ELF4 (ETS-related transcription factor Elf-4) in Homo sapiens

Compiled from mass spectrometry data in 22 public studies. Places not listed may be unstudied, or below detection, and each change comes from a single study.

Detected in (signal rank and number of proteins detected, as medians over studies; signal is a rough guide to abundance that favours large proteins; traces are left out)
- SEM cells [rank 3000 of 8100 (1 study)]
- HEK293T cells [rank 5300 of 8000 (2 studies, 4200 to 6300)]
- CD4+ T cells [rank 5200 of 7700 (1 study)]

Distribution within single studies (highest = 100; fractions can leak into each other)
- haematopoietic and lymphoid cancer cell lines 100, upper aerodigestive tract cancer cell lines 86, urinary tract cancer cells 77, stomach cancer cell lines 73, down to central nervous system cancer cell lines 35
- HCC70 cells 100, HCC1937 cells 77, BT-549 cells 72, MCF7 cells 71, down to HCC1187 cells 55
- TALL-104 cells 100, CCRF-SB cells 76, Kasumi-10 cells 73, CCRF-HSB-2 cells 71, down to BE-13 cells 23

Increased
- human HEK293T cells | MG132 vs DMSO in complete medium | 2.2-fold (n=4)
- human HEK293T cells | MG132 vs DMSO in cysteine-free medium | 2.4-fold (n=4)
- human IMR90 lung fibroblasts | 8 uM Bortezomib (4 h) vs untreated, proliferative cells | 3-fold (n=4)
- human IMR90 lung fibroblasts | 8 uM Bortezomib (4 h) vs untreated, senescent cells | 1.7-fold (n=4)
- human SW620 colorectal adenocarcinoma cells vs human SW480 colorectal adenocarcinoma cells | SW620 vs SW480 cells | 1.5-fold (n=3)
- human THP-1 monocytic cells | 40 nM bis-HTE-dd-cGAMP for 18 h vs untreated | 1.9-fold (n=4)
- human naive pluripotent stem cells differentiated in 2D culture toward trophectoderm | 2% DMSO vs N2B27 medium without DMSO | 4.1-fold

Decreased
- primary B cells isolated from human peripheral blood and cultured | EBV infection (4 days) vs uninfected | 1.5-fold (n=3)
- primary B cells isolated from human peripheral blood and cultured | EBV infection (7 days) vs uninfected | 1.6-fold (n=3)
- primary B cells isolated from human peripheral blood and cultured | EBV infection (14 days) vs uninfected | 1.5-fold (n=3)
- proliferative early-passage human IMR90 lung fibroblasts | serum starvation (0.01% FBS, 1 day) vs complete medium | quantified only in untreated (n=3)
- human IMR90 lung fibroblasts | replicative senescence vs proliferative, both treated with 8 uM Bortezomib for 4 h | 1.6-fold (n=4)
- human K562 chronic myeloid leukemia cells and their imatinib-resistant derivative ImR | imatinib-resistant ImR vs parental K562, both drug-free | 1.9-fold (n=4)
- human MV4-11 leukemia cells | PROTAC 5a1 plus PROTAC 43 (100 nM each, 5 h) vs DMSO | 1.8-fold (n=4)
- human SKBR3 cells | 10-fold excess cysteine vs complete medium (24 h) | 1.8-fold (n=3)
- PMA-differentiated human THP-1 macrophages | MVA infection (12 h) vs mock-infected (12 h) | 2.2-fold (n=2)
- PMA-differentiated human THP-1 macrophages | MVA infection with cytosine arabinoside (12 h) vs mock-infected (12 h) | 2-fold (n=2)

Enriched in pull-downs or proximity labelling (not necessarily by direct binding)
- neutravidin pull-downs of biotinylated proteins from human NB4 cells expressing BirA ligase | C/EBPα p30-BirA vs BirA alone | quantified only in p30-BirA (n=4)

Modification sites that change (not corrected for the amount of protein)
- S151 phosphorylation (Q99607): human retinal pigment epithelial cells | USP7 inhibitor (2 h) vs untreated | 1.3-fold lower (n=3)
- S151 phosphorylation (Q99607): human retinal pigment epithelial cells | okadaic acid vs untreated | 1.9-fold lower (n=3)
- S157 phosphorylation (Q99607): human PANC-1 pancreatic carcinoma cells | vvDD-IL2 vaccinia virus infection vs mock | 1.4-fold higher (n=4)
- S186 phosphorylation (Q99607): human PANC-1 pancreatic carcinoma cells | vvDD-IL2 vaccinia virus infection vs mock | 1.3-fold lower (n=4)
- S188 phosphorylation (Q99607): human OVCAR-8 ovarian cancer cells | brigatinib (2.5 µM, 24 h) vs untreated | 1.4-fold higher (n=3)
- S188 phosphorylation (A0A087WU18): human RPE-1 retinal pigment epithelial cells | kinase-dead DYRK1A(K188R)-SFB vs wild-type DYRK1A-SFB overexpression | 1.4-fold lower (n=4)
- S188 phosphorylation (Q99607): human SW-480 colorectal adenocarcinoma cells | LB-100 (4 µM, 12 h) vs untreated | 1.7-fold lower (n=4)
- S188 phosphorylation (Q99607): human SW837 colorectal cancer cells | MRTX1257 (72 h) vs DMSO | 1.3-fold higher (n=4)
- S641 phosphorylation (Q99607): human cardiac myocytes (HCM) in culture | 10% serum (10 min) vs untreated | 7.9-fold lower (n=4)
- S641 phosphorylation (Q99607): human HaCaT cells | 10% serum (10 min) vs untreated | 2-fold lower (n=4)
- S641 phosphorylation (Q99607): human ML-1 cells | 10% serum (10 min) vs untreated | 3.5-fold lower (n=4)
- T643 phosphorylation (Q99607): human cardiac myocytes (HCM) in culture | 10% serum (10 min) vs untreated | 10-fold higher (n=4)
- Y546 phosphorylation (Q99607): human HaCaT cells | 10% serum (10 min) vs untreated | 15-fold higher (n=4)
- Y546 phosphorylation (Q99607): human SU-DHL-4 cells | additional 10% serum (10 min) vs untreated | 130-fold higher (n=4)